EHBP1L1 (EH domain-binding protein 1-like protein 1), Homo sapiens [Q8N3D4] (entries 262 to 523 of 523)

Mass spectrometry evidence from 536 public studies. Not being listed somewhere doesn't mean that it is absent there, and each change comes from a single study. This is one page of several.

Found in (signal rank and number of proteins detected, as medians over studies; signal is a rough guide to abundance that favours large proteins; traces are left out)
- carotid atherosclerotic plaque — #2800 of 4400 (1 study)
- UT-7 cells — #3200 of 5900 (1 study)
- MCF10A cells — #3500 of 6800 (6 studies, 660 to 3900)
- pericytes (Homo sapiens with Severe acute respiratory syndrome coronavirus 2) — #3400 of 6500 (1 study)
- OCI-AML3 cells — #3000 of 5200 (2 studies, 2600 to 3500)
- T cells — #2800 of 4400 (1 study)
- pericytes (Homo sapiens with Human immunodeficiency virus 1 with Severe acute respiratory syndrome coronavirus 2) — #3400 of 6500 (1 study)
- gastric cancer cell lines — #3700 of 7500 (1 study)
- RPMI-8226 cells — #3400 of 6200 (2 studies, 2100 to 4600)
- colon cancer cells — #3300 of 6100 (1 study)
- enteroids — #3400 of 6300 (1 study)
- peripheral blood AML blasts — #3200 of 5500 (1 study)
- SW1463 cells — #4000 of 8600 (1 study)
- THP-1 cells — #3300 of 6100 (8 studies, middle half 2700 to 3600)
- HSMM-C3 cells — #2800 of 4100 (1 study)
- SK-BR-3 cells — #3300 of 5700 (2 studies, 3200 to 3400)
- SD-1 cells — #3300 of 5700 (1 study)
- T47D cells — #3300 of 5700 (4 studies, 1900 to 3400)
- prostate cancer cells — #4300 of 9600 (1 study)
- low-grade serous ovarian carcinoma cell lines — #3200 of 5500 (1 study)
- leukemic stem/progenitor cells — #3900 of 7800 (1 study)
- KM12L4a cells — #3300 of 5600 (1 study)
- transplanted colon organoids — #3600 of 6700 (1 study)
- pancreas — #3500 of 6200 (1 study)
- DKFZ-BT66 cells — #3300 of 5700 (1 study)
- HLE-B3 cells — #3000 of 4600 (1 study)
- MCF7 and T47D cells — #3800 of 7400 (1 study)
- peripheral blood leukemia cells — #3300 of 5500 (1 study)
- pericytes — #3600 of 6500 (1 study)
- HAP1 cells — #4000 of 8100 (4 studies, 2500 to 5900)
- HMC3 cells — #4000 of 8200 (1 study)
- NCI-H2030 cells — #3400 of 5600 (2 studies, 2900 to 3800)
- HBEC3-KT cells — #3000 of 4600 (1 study)
- urinary bladder — #3000 of 4600 (1 study)
- OKF6/TERT1 cells — #2900 of 4100 (1 study)
- OECM-1 cells — #3700 of 6700 (1 study)
- SNU-423 cells — #3700 of 6600 (1 study)
- MV4-11 cells — #3600 of 6300 (6 studies, 1600 to 4200)
- MCF-7 cells — #3900 of 7200 (15 studies, middle half 2400 to 4600)
- left ventricle — #3600 of 6200 (3 studies, 2200 to 4300)
- lung adenocarcinoma cells — #3900 of 7100 (2 studies, 2100 to 5600)
- SH-SY5Y cells — #4200 of 8400 (5 studies, 1900 to 6200)
- T2 cells — #3200 of 4700 (1 study)
- H4 cells — #3300 of 5100 (1 study)
- lentoid bodies — #4400 of 8700 (1 study)
- colon goblet cells — #3900 of 6800 (1 study)
- LPS141 cells — #3800 of 6600 (1 study)
- HFF-1 cells — #3400 of 5400 (3 studies, 2000 to 3600)
- KM12C cells — #3900 of 6800 (1 study)
- AML cells — #3800 of 6300 (2 studies, 3700 to 3900)
- SK-MEL-28 cells — #5000 of 11000 (1 study)
- skin organoid epidermis — #4100 of 7100 (1 study)
- SW620 cells — #4200 of 7300 (2 studies, 4100 to 4200)
- PLB-985 cells — #3800 of 5900 (1 study)
- H460 cells — #4000 of 6500 (1 study)
- liver spheroids — #3800 of 5900 (1 study)
- 1321N1 cells — #5100 of 11000 (1 study)
- fibroblasts (Homo sapiens with Human betaherpesvirus 5) — #4100 of 6900 (1 study)
- SW480 cells — #4300 of 7400 (6 studies, 1300 to 5400)
- HepG2 cells — #4400 of 8000 (8 studies, middle half 3300 to 5000)
- SK-MEL-147 cells — #4400 of 8000 (1 study)
- mobilized peripheral blood CD34+ cells — #4600 of 8300 (1 study)
- ovarian tumor — #4300 of 7300 (3 studies, 3900 to 4600)
- HMy2.C1R cells — #4400 of 7700 (1 study)
- pancreatic stroma — #3700 of 5300 (1 study)
- SKM-1 cells — #3900 of 6000 (1 study)
- NCI-H292 cells — #3900 of 6000 (1 study)
- memory T cells — #3800 of 5500 (1 study)
- cholangiocytes — #4400 of 7500 (1 study)
- retinal pigment epithelium — #4400 of 7100 (1 study)
- Hep3B2.1-7 cells — #4200 of 6600 (1 study)
- pancreatic islets — #4300 of 6900 (1 study)
- GP2d cells — #4300 of 6700 (1 study)
- Mono-Mac-6 cells — #4100 of 6000 (1 study)
- myocardium — #4200 of 6000 (1 study)
- jejunal mucosa — #4300 of 6400 (1 study)
- embryoid bodies — #4600 of 7200 (1 study)
- colon organoids — #4700 of 7500 (1 study)
- QBI-293 cells — #4600 of 7000 (1 study)
- DAOY cells — #4600 of 7000 (1 study)
- TIG-3 cells — #4500 of 6700 (1 study)
- KM12SM cells — #4600 of 6700 (1 study)
- Jurkat cells — #5000 of 8100 (4 studies, 2700 to 5500)
- SK-MEL-2 cells — #4600 of 6600 (1 study)
- NCI-H1975 cells — #5100 of 7900 (1 study)
- T-ALL cells — #5000 of 7500 (1 study)
- HEK293 cells — #6200 of 10000 (2 studies, 5500 to 6800)
- kidney endothelial cells — #5900 of 8500 (1 study)
- lung endothelial cells — #6000 of 8500 (1 study)
- embryonic stem cells — #6100 of 9000 (1 study)

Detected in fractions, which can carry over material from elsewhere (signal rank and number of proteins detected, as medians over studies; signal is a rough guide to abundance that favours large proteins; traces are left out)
- plasma cells, cell surface — #200 of 3500 (1 study)
- K562 cells, lysosomal insoluble fraction — #420 of 3600 (1 study)
- A549 cells, early endosomes (Homo sapiens with Influenza A virus) — #730 of 7400 (1 study)
- fibroblasts, cytosol — #810 of 6100 (1 study)
- fibroblasts, cytosol (Homo sapiens with Murine respirovirus) — #800 of 5900 (1 study)
- PANC-1 cells, extracellular vesicles — #630 of 2500 (1 study)
- fibroblasts, organelles — #1100 of 6700 (1 study)
- fibroblasts, organelles (Homo sapiens with Murine respirovirus) — #1200 of 6700 (1 study)
- RPMI 8226 cells, cell surface — #900 of 3400 (1 study)
- A549 cells, late endosomes (Homo sapiens with Influenza A virus) — #1300 of 7200 (1 study)
- fibroblasts, nucleus — #1900 of 6600 (1 study)

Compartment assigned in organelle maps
- cytosol (UniProt gives endosome) — NCI-H2009 cells, NCI-H727 cells
- plasma membrane (UniProt gives endosome) — HEK293 cells, THP-1 cells
- cytosol, including cytoskeleton (UniProt gives endosome) — HCC827 cells

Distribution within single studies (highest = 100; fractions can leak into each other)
- upper aerodigestive tract cancer cell lines 100, pancreas cancer cell lines 81, autonomic ganglia cancer cell lines 80, pleura cancer cell lines 71, down to soft tissue cancer cell lines 20
- HCC70 cells 100, HCC1937 cells 89, BT-549 cells 88, HCC1569 cells 85, down to LCC2 cells 47
- foreskin fibroblasts 100, embryoid bodies 14, induced pluripotent stem cells 11
- HT-29 cells 100, RKO cells 83, induced pluripotent stem cells 15
- foreskin fibroblasts 100, embryoid bodies 37, embryonic stem cells 33
- foreskin fibroblasts 100, embryoid bodies 32, embryonic stem cells 26
- SEM cells cell surface 100
- SET-2 cells 100, RS4;11 cells 98, KG-1a cells 91, MV4-11 cells 68, down to NB4 cells 16
- MHH-CALL-3 cells 100, NALM-6 cells 82, 697 cells 81, COG-LL-319h cells 80, down to MOLT-4 cells 33
- SU.86.86 cells 100, KYSE-270 cells 68, TT cells 55, COR-L24 cells 47
- fractions of trophectoderm stem cells: extracellular vesicles 100, whole 38
- CAL-33 cells 100, SK-N-AS cells 79, Jurkat cells 16, HEK293T cells 6
- U2OS cells 100, HCT116 cells 96, RPE1 cells 84, HEK293T cells 15
- HLF cells 100, PH5CH hepatocytes 87, HLE cells 78, SNU-387 cells 72, down to Huh7 cells 10
- A431 cells 100, BLM cells 99, K562 cells 98, NCI-H2030 cells 95, down to Jurkat cells 37
- AsPC-1 cells 100, PANC-1 cells 83, SW1990 cells 75, HPAC cells 61, down to Panc 10.05 cells 18
- A549 cells 100, U2OS cells 60, GAMG cells 45, MCF7 cells 26, down to HEK293 cells 4
- HLF cells 100, PH5CH cells 87, HLE cells 79, SNU-387 cells 72, down to Huh7 cells 10
- bone marrow reticulocytes 100, reticulocytes 35, red blood cells 9

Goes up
- 7 days storage vs immediate processing, citrate tube, in large extracellular vesicles isolated from blood plasma of healthy adults: 8.8× (n=3)
- bone marrow (immature) reticulocytes vs circulating reticulocytes, in human bone marrow reticulocytes vs human circulating reticulocytes isolated from peripheral blood: 2.7× (n=4)
- BT-549 triple-negative breast cancer cells vs non-tumorigenic MCF-10A cells, in human BT-549 breast cancer cells vs human MCF-10A breast epithelial cells: 3.2× (n=9)
- differentiated cells vs stem cells, in differentiated epithelial cells of human colon organoids grown in vitro vs stem cells of human colon organoids grown in vitro: 1.5× (n=3)
- STM METTL3 inhibitor vs DMSO, in cultured human cells: 1.3× (n=4)
- polychromatophilic stage vs late basophilic stage, in FACS-sorted erythroid cells from in vitro differentiation of human CD34+ hematopoietic stem and progenitor cells: 1.5× (n=4)
- neoplastic parenchyma vs histologically healthy acinar parenchyma, in microdissected parenchymal regions of pancreas from pancreatic ductal adenocarcinoma patients: 2.4× (n=9)
- miR-34a vs negative control siRNA, in human HEK293T cells: 1.4× (n=5)
- abasic-modified miR-34a vs negative control siRNA, in human HEK293T cells: 1.5× (n=5)
- day 11 vs day 7 of culture, in human hematopoietic stem cells cultured ex vivo: 8.7× (n=4)
- Torin2 (24 h) vs DMSO, in human HMC3 microglial cells: 1.8× (n=3)
- miR-940 overexpression vs control pre-miR transfection, in human HT-1080 fibrosarcoma cells: 1.8× (n=4)
- day 3 of neuronal differentiation vs undifferentiated iPSCs, in human KOLF2.1J iPSCs differentiated into neurons in culture: quantified only in day 3 (n=5)
- day 4 of differentiation vs day 0 iPSCs, in human Ff-I01 iPSCs differentiated into hepatocyte-like cells in 2D culture: 2.5× (n=2)
- day 7 of differentiation vs day 0 iPSCs, in human Ff-I01 iPSCs differentiated into hepatocyte-like cells in 2D culture: 2.1× (n=3)
- day 9 of differentiation vs day 0 iPSCs, in human Ff-I01 iPSCs differentiated into hepatocyte-like cells in 2D culture: 2.6× (n=3)
- day 11 of differentiation vs day 0 iPSCs, in human Ff-I01 iPSCs differentiated into hepatocyte-like cells in 2D culture: 1.8× (n=3); this study has 3 more such comparisons
- chronic BRAF-inhibitor resistant vs parental, both DMSO-treated, in human K029A melanoma cells: 2.8× (n=3)
- differentiation day 2 (48 h) vs proliferating myoblasts (day -1), in immortalized human KM155C25 skeletal muscle satellite cells: 1.6× (n=3)
- differentiation day 3 (72 h) vs proliferating myoblasts (day -1), in immortalized human KM155C25 skeletal muscle satellite cells: 2.3× (n=3)
- differentiation day 4 (96 h) vs proliferating myoblasts (day -1), in immortalized human KM155C25 skeletal muscle satellite cells: 3.2× (n=3)
- aortic valve stenosis vs mitral valve regurgitation, in left ventricular myocardial tissue of human adults: 1.5× (n=17)
- lung adenocarcinoma vs matched adjacent normal lung, in surgically resected lung tissue from lung adenocarcinoma patients: 2.7× (n=22)
- FGF2 (24 h) vs control, in human MCF-7 breast cancer cells: 1.6× (n=3)
- 3T3-L1A-derived extracellular vesicles (2 µg/ml, 48 h) vs untreated, in human MCF-7 breast cancer cells: 1.8× (n=9)
- palbociclib (7 days) vs DMSO, in serum-containing medium, in human MDA-MB-231 breast cancer cells: 1.5× (n=2)
- MDA-MB-231 triple-negative breast cancer cells vs non-tumorigenic MCF-10A cells, in human MDA-MB-231 breast cancer cells vs human MCF-10A breast epithelial cells: 4.9× (n=9)
- radioresistant vs parental (radiosensitive), in human MDA-MB-231 triple-negative breast cancer cells: 3.3× (n=3)
- PMA vs untreated, in human MO3.13 oligodendroglial cell line: 3× (n=3)
- IGF1 supplementation vs none, day 3 of differentiation, in primary human myotubes differentiated in culture from skeletal muscle myoblasts in serum-free medium: 2× (n=4)
- IGF1 supplementation vs none, day 5 of differentiation, in primary human myotubes differentiated in culture from skeletal muscle myoblasts in serum-free medium: 2.4× (n=4)
- IGF1 supplementation vs none, day 9 of differentiation, in primary human myotubes differentiated in culture from skeletal muscle myoblasts in serum-free medium: 1.9× (n=4)
- IGF1 supplementation vs none, day 10 of differentiation, in primary human myotubes differentiated in culture from skeletal muscle myoblasts in serum-free medium: 1.9× (n=4); this study has 2 more such comparisons
- PC3 prostate cancer cells vs benign RWPE-1 cells, both in MEM, in human PC3 prostate cancer cells vs human RWPE-1 benign prostate epithelial cells: 2.4× (n=3)
- heterozygous USP7 knockout vs wild type, differentiated, in human SH-SY5Y neuroblastoma cells: 1.9× (n=3)
- FT671 vs DMSO, undifferentiated, in human SH-SY5Y neuroblastoma cells: 2.5× (n=3)
- retinoic acid in 10% FBS for 6 days vs undifferentiated, in human SH-SY5Y neuroblastoma cells: 2.2× (n=3)
- retinoic acid then retinoic acid plus TPA in 10% FBS for 6 days vs undifferentiated, in human SH-SY5Y neuroblastoma cells: 2.2× (n=3)
- retinoic acid in 3% FBS for 6 days vs undifferentiated, in human SH-SY5Y neuroblastoma cells: 1.5× (n=3)
- retinoic acid then retinoic acid plus TPA in 3% FBS for 6 days vs undifferentiated, in human SH-SY5Y neuroblastoma cells: 1.9× (n=3)
- 500 nM decitabine vs untreated, in human SKOV3-IP1 ovarian cancer cells: 1.9× (n=3)
- 2% DMSO vs N2B27 medium without DMSO, in human naive pluripotent stem cells differentiated in 2D culture toward trophectoderm: 1.7×
- U266 EVs vs MM.1s EVs, in extracellular vesicles from human U266 multiple myeloma cells vs extracellular vesicles from human MM.1s multiple myeloma cells: 6× (n=3)
- laminar vs oscillatory shear stress, in human umbilical vein endothelial cells (HUVEC) cultured under flow or static conditions: 2.5× (n=4)

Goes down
- adrenocortical tumour vs normal adrenal tissue, in adrenal gland tissue from children: 1.8× (n=32)
- triple-negative breast tumor vs matched adjacent non-tumor tissue, in surgically resected breast tissue from patients with triple-negative breast cancer: 1.9× (n=9)
- alpha variant SARS-CoV-2 (7 days) vs not infected, in human Calu-3 lung adenocarcinoma cells: 1.4× (n=3)
- rosiglitazone vs solvent control, in adipocytes differentiated in culture from stromal vascular fraction cells of human subcutaneous adipose tissue: 1.7× (n=7)
- Barrett's esophagus vs normal esophagus, in esophageal biopsies from humans: 4× (n=5)
- doxycycline-induced EWSR1-ERG knockdown vs untreated, in human EW-3 Ewing sarcoma cells with doxycycline-inducible EWSR1-ERG shRNA: 2× (n=3)
- MERS-CoV infection (24 h) vs mock, in human Huh7 hepatoma cells: 1.3× (n=3)
- day 7 vs day 0 of differentiation, in human imBMEP-A immortalized bone marrow erythroid progenitor cells: 2.5× (n=8)
- iPSC 201B7 vs parental dermal fibroblasts, in human induced pluripotent stem cells 201B7 vs human dermal fibroblasts HDF1388 in culture: quantified only in Fibroblasts (n=3)
- CTL019 CAR-T cells (3 days) vs no CAR-T cells, non-targeting control, in human JeKo-1 mantle cell lymphoma cells with CRISPR activation: 1.8× (n=3)
- LNCaP prostate cancer cells vs benign RWPE-1 cells, both in MEM, in human LNCaP prostate cancer cells vs human RWPE-1 benign prostate epithelial cells: quantified only in RWPE-1 MEM (n=3)
- TGF-β1 vs untreated, in human LX-2 hepatic stellate cell line lysates: 1.6× (n=6)
- STARD7 shRNA knockdown vs control shRNA, in human MCF7 breast cancer cells: 1.6× (n=3)
- tamoxifen-resistant (TAMR) vs parental, both serum-starved and unstimulated, in human MCF7 breast cancer cells: 1.7× (n=3)
- TR-57 (150 nM, 48 h) vs DMSO vehicle, in human MDA-MB-231 triple-negative breast cancer cells: 1.6× (n=11)
- doxycycline-induced CDS2 knockout vs DMSO vehicle, in human OMM2.5 uveal melanoma cells expressing Cas9 with a doxycycline-inducible CDS2 sgRNA: 1.6× (n=3)
- long-term zinc treatment vs untreated, in human PC-3 prostate cancer cells: 2.1× (n=3)
- erythrocytes vs circulating reticulocytes, in human erythrocytes isolated from peripheral blood vs human circulating reticulocytes isolated from peripheral blood: 3.7× (n=4)
- 10 µM TBBPS vs DMSO (4 days), in in vitro differentiated human SGBS adipocytes: 1.5× (n=4)
- rosiglitazone vs DMSO (8 days), in in vitro differentiated human SGBS adipocytes: 1.8× (n=3)
- 10 µM TBBPA vs DMSO (8 days), in in vitro differentiated human SGBS adipocytes: 1.8× (n=4)
- 10 µM TBBPS vs DMSO (8 days), in in vitro differentiated human SGBS adipocytes: 2× (n=4)
- 10 µM TCBPS vs DMSO (8 days), in in vitro differentiated human SGBS adipocytes: 1.6× (n=4)
- differentiated vs undifferentiated, wild type, in human SH-SY5Y neuroblastoma cells: 2× (n=3)
- Semliki Forest virus infection vs mock, in human THP-1 cells: 2.2× (n=4)
- MVA infection (12 h) vs mock-infected (12 h), in PMA-differentiated human THP-1 macrophages: 1.3× (n=2)
- MVA infection with cytosine arabinoside (12 h) vs mock-infected (12 h), in PMA-differentiated human THP-1 macrophages: 1.3× (n=2)
- 100 mM ethanol for 48 h vs untreated, in human VL-17A cells (HepG2 derivative overexpressing alcohol dehydrogenase and CYP2E1): 1.8× (n=5)

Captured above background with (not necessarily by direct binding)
- EMC1-myc (Bpa variants) pull-down vs empty vector control, in anti-myc pull-downs from human HEK293T cells: 2.7× (n=4)
- MCAM-BirA*-HA pull-down vs Lyn11-BirA*-HA pull-down, in BioID streptavidin pull-downs from human melanoma cells: 4.1× (n=3)

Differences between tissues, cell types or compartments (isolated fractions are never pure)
- late vs early endosomes, infected without amphotericin B, in Homo sapiens A549 cells: 1.8× lower (n=3)
- primary adipocytes vs stromal vascular fraction, in Homo sapiens: 16× lower (n=7)
- fibroblasts vs iPSCs, in Homo sapiens: 8.4× higher (n=3)
- foreskin fibroblasts vs H9 embryonic stem cells, in Homo sapiens: 3.1× higher (n=3)
- foreskin fibroblasts vs HS980 embryonic stem cells, in Homo sapiens: 3.8× higher (n=3)
- HepG2 cells vs PH5CH hepatocytes, in Homo sapiens: 2.9× lower (n=3)
- HT-29 cells vs iPSCs, in Homo sapiens: 6.7× higher (n=3)
- 100,000 g pellet vs 10,000 g pellet, in extracellular vesicles from conditioned medium of human Jurkat cells: 2.1× higher (n=3)
- RKO cells vs iPSCs, in Homo sapiens: 5.5× higher (n=3)
- extracellular vesicles vs whole cell lysate, in Homo sapiens trophectoderm stem cells: 2.7× higher (n=6)

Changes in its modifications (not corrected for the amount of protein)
- S1017 phosphorylation (Q8N3D4): LB-100 (4 µM, 12 h) vs untreated, in human SW-480 colorectal adenocarcinoma cells: 1.6× lower (n=4)
- S1123 phosphorylation (Q8N3D4): 10% serum (10 min) vs untreated, in human HaCaT cells: 2.9× lower (n=4)
- S1168 phosphorylation (Q8N3D4): MRTX1257 (72 h) vs DMSO, in human NCI-H358 lung cancer cells: 1.5× lower (n=4)
- S1218 phosphorylation (Q8N3D4): 30 min anti-IgM stimulation vs unstimulated, both with DMSO solvent, in human BL-2 Burkitt lymphoma cells: 2.3× higher (n=2)
- S1218 phosphorylation (Q8N3D4): vvDD-IL2 vaccinia virus infection vs mock, in human PANC-1 pancreatic carcinoma cells: 3.5× higher (n=4)
- S1257 phosphorylation (Q8N3D4): 10% serum (10 min) vs untreated, in human DLD-1 cells: 2.2× higher (n=4)
- S1257 phosphorylation (Q8N3D4): 10% serum (10 min) vs untreated, in human HaCaT cells: 2.4× higher (n=4)
- S1257 phosphorylation (Q8N3D4): glucagon vs vehicle, in human hepatocellular carcinoma cells, phosphopeptide-enriched: 2× higher (n=4)
- S1257 phosphorylation (Q8N3D4): differentiated adipocytes (solvent) vs preadipocytes, in differentiated human SGBS adipocytes at day 12 vs human SGBS preadipocytes: quantified only in preadipocytes (n=4)
- S1273 phosphorylation (Q8N3D4): 30 min anti-IgM stimulation vs unstimulated, both with DMSO solvent, in human BL-2 Burkitt lymphoma cells: 1.4× higher (n=2)
- S1273 phosphorylation (Q8N3D4): CRP-XL (10 µg/ml, 5 min) vs resting, in washed blood platelets from healthy adult volunteers: 4.2× higher (n=5)
- S1273 phosphorylation (Q8N3D4): prostaglandin E2 vs untreated, in human primary CD8+ T cells: 1.9× higher (n=5)
- S1273 phosphorylation (Q8N3D4): 10% serum (10 min) vs untreated, in human HaCaT cells: 2.3× higher (n=4)
- S1273 phosphorylation (Q8N3D4): Salmonella infection (30 min) vs uninfected, in human HCT116 cells: 1.7× higher (n=3)
- S1273 phosphorylation (Q8N3D4): glucagon vs vehicle, in human hepatocellular carcinoma cells, phosphopeptide-enriched: 3.7× higher (n=4)
- S1273 phosphorylation (Q8N3D4): cisplatin for 24 h vs untreated, V5-CT45 cells, in human OVCAR5 ovarian cancer cells: 3.2× lower (n=4)
- S1273 phosphorylation (Q8N3D4): vvDD-IL2 vaccinia virus infection vs mock, in human PANC-1 pancreatic carcinoma cells: 1.4× higher (n=4)
- S191 phosphorylation (Q8N3D4): Salmonella infection for 2 h vs 30 min, in human HCT116 cells: 1.7× lower (n=3)
- S191 phosphorylation (Q8N3D4): 2 µM rosiglitazone vs solvent control, in differentiated human SGBS adipocytes at day 12: 2.1× lower (n=4)
- S237 phosphorylation (Q8N3D4): vvDD-IL2 vaccinia virus infection vs mock, in human PANC-1 pancreatic carcinoma cells: 1.4× higher (n=4)
- S245 phosphorylation (Q8N3D4): 10% serum (10 min) vs untreated, in human HaCaT cells: 7× lower (n=4)
- S245 phosphorylation (Q8N3D4): vvDD-IL2 vaccinia virus infection vs mock, in human PANC-1 pancreatic carcinoma cells: 1.4× higher (n=4)
- S285 phosphorylation (Q8N3D4): differentiated adipocytes (solvent) vs preadipocytes, in differentiated human SGBS adipocytes at day 12 vs human SGBS preadipocytes: 1.6× higher (n=4)
- S285 phosphorylation (Q8N3D4): hypoxia and glucose deprivation vs normoxia and glucose-replete, in human T24 bladder cancer cells: 2.5× lower (n=3)
- S310 phosphorylation (Q8N3D4): 10% serum (10 min) vs untreated, in human DLD-1 cells: 1.7× higher (n=4)
- S310 phosphorylation (Q8N3D4): 10% serum (10 min) vs untreated, in human HepG2 cells: 1.7× higher (n=4)
- S310 phosphorylation (Q8N3D4): MRTX1257 (24 h) vs DMSO, in human MIA PaCa-2 pancreatic cancer cells: 1.3× lower (n=4)
- S310 phosphorylation (Q8N3D4): z-VAD-FMK added to carfilzomib vs carfilzomib alone, in human MM.1S multiple myeloma cells: 1.8× higher (n=3)
- S310 phosphorylation (Q8N3D4): cisplatin for 24 h vs untreated, V5-CT45 cells, in human OVCAR5 ovarian cancer cells: 1.9× lower (n=4)
- S310 phosphorylation (Q8N3D4): clustered ephrin-A1-Fc (20 min) vs Fc control, in human PC-3 prostate cancer cells, serum-starved overnight: 2.5× lower (n=4)
- S310 phosphorylation (Q8N3D4): DYRK1B-SFB overexpression (doxycycline, 36 h) vs DYRK1B control line, in human RPE1 epithelial cells: 1.3× higher (n=2)
- S310 phosphorylation (Q8N3D4): SCF (8 min) vs untreated, in human skin-derived mast cells cultured from skin: 3.7× higher (n=3)
- S310 phosphorylation (Q8N3D4): SCF (30 min) vs untreated, in human skin-derived mast cells cultured from skin: 3.4× higher (n=3)
- S310 phosphorylation (Q8N3D4): SCF (8 min) vs untreated, in human skin-derived mast cells cultured from foreskin tissue: 3.7× higher (n=3)
- S310 phosphorylation (Q8N3D4): SCF (30 min) vs untreated, in human skin-derived mast cells cultured from foreskin tissue: 3.4× higher (n=3)
- S310 phosphorylation (Q8N3D4): LB-100 (4 µM, 12 h) vs untreated, in human SW-480 colorectal adenocarcinoma cells: 2.2× higher (n=4)
- S462 phosphorylation (Q8N3D4): 10% serum (10 min) vs untreated, in human HaCaT cells: 3× lower (n=4)
- S734 phosphorylation (Q8N3D4): Salmonella infection (30 min) vs uninfected, in human HCT116 cells: 2.5× higher (n=3)
- S734 phosphorylation (Q8N3D4): Salmonella infection for 2 h vs 30 min, in human HCT116 cells: 1.9× lower (n=3)
- S734 phosphorylation (Q8N3D4): brigatinib (2.5 µM, 24 h) vs untreated, in human OVCAR-8 ovarian cancer cells: 1.9× lower (n=3)
- S914 phosphorylation (Q8N3D4): vvDD-IL2 vaccinia virus infection vs mock, in human PANC-1 pancreatic carcinoma cells: 1.3× higher (n=4)
- S964 phosphorylation (Q8N3D4): MRTX1257 (24 h) vs DMSO, in human MIA PaCa-2 pancreatic cancer cells: 2.2× lower (n=4)
- S964 phosphorylation (Q8N3D4): cisplatin for 24 h vs untreated, V5 control cells, in human OVCAR5 ovarian cancer cells: quantified only in V5 untreated (n=4)
- S964 phosphorylation (Q8N3D4): cisplatin for 24 h vs untreated, V5-CT45 cells, in human OVCAR5 ovarian cancer cells: 2.7× lower (n=4)
- S964 phosphorylation (Q8N3D4): DYRK1A(WT)-SFB overexpression vs parental, in human RPE-1 retinal pigment epithelial cells: 1.8× lower (n=4)
- S964 phosphorylation (Q8N3D4): kinase-dead DYRK1A(K188R)-SFB vs wild-type DYRK1A-SFB overexpression, in human RPE-1 retinal pigment epithelial cells: 1.8× higher (n=4)
- S964 phosphorylation (Q8N3D4): MRTX1257 (72 h) vs DMSO, in human SW837 colorectal cancer cells: 1.5× lower (n=4)
- T284 phosphorylation (Q8N3D4): 10% serum (10 min) vs untreated, in human HaCaT cells: 51× lower (n=4)
- T284 phosphorylation (Q8N3D4): hypoxia and glucose deprivation vs normoxia and glucose-replete, in human T24 bladder cancer cells: 1.9× lower (n=3)
- T454 phosphorylation (Q8N3D4): 10% serum (10 min) vs untreated, in human cardiac myocytes (HCM) in culture: 7.2× lower (n=4)
- T454 phosphorylation (Q8N3D4): 10% serum (10 min) vs untreated, in human DLD-1 cells: 5.4× lower (n=4)
- T454 phosphorylation (Q8N3D4): 10% serum (10 min) vs untreated, in human HaCaT cells: 11× lower (n=4)
- T454 phosphorylation (Q8N3D4): 10% serum (10 min) vs untreated, in human ML-1 cells: 15× lower (n=4)
- T454 phosphorylation (Q8N3D4): DYRK1B-SFB overexpression (doxycycline, 36 h) vs DYRK1B control line, in human RPE1 epithelial cells: 1.4× lower (n=2)
- T730 phosphorylation (Q8N3D4): 10% serum (10 min) vs untreated, in human MIA PaCa-2 cells: 11× higher (n=4)